## LOC101244498, Acetyltransferase component of pyruvate dehydrogenase complex in Solanum lycopersicum

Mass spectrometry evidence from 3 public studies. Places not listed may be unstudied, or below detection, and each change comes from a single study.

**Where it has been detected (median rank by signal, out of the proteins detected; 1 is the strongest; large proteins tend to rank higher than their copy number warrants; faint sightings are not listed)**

• stamen [#81 of 2100 (1 study)]
• leaf [#540 of 2100 (1 study)]

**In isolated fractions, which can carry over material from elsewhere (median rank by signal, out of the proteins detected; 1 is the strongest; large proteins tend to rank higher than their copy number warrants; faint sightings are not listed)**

• phloem exudate [#350 of 1900 (1 study)]